## Saccharomyces cerevisiae Repression factor of MSEs protein 1 (RFM1)

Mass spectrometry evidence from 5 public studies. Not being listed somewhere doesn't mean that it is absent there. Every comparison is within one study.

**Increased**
  ups1Δ vs wild type [Saccharomyces cerevisiae cells grown in synthetic complete glucose medium]: 4.6× (n=4)

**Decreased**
  Zeocin vs untreated, in wild-type cells [chromatin fraction of alpha-factor G1-arrested Saccharomyces cerevisiae cells]: 3.4× (n=3)
  37 °C vs 23 °C in wild type [mitochondria isolated from Saccharomyces cerevisiae YPH499 cells]: 1.6× (n=4)

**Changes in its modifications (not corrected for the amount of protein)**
  S82 phosphorylation (Q12192): nitrogen starvation vs exponential growth, wild type [Saccharomyces cerevisiae wild-type cells grown in synthetic dextrose complete medium]: 1.5× lower (n=6)
  S82 phosphorylation (Q12192): starvation vs exponential growth [Saccharomyces cerevisiae BY4741 cells]: 3.9× higher (n=2)